Title: Magnesium transporter MgtE (mgtE), Bacillus subtilis

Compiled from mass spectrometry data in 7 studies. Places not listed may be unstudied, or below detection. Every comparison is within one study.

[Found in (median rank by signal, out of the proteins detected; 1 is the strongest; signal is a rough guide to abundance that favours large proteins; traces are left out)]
  spores  no. 940 of 1800 (1 study)
  cultured cells  no. 980 of 1700 (5 studies, 710 to 1200)
  pellicle biofilm  no. 1200 of 2500 (1 study)

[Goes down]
  3% ethanol (60 min) vs untreated, in Bacillus subtilis PY79 wild-type cells: 2x (n=3)
  3% ethanol (60 min) vs untreated, in stressosome deletion strain, in Bacillus subtilis PY79 cells with clean deletion of rsbRA-rsbS and all other stressosome components: 2.6x (n=3)
  3% ethanol (60 min) vs untreated, in rsbRA/rsbS stop-codon strain, in Bacillus subtilis PY79 cells with stop codons in rsbRA and rsbS and deletion of other stressosome components: 2.4x (n=3)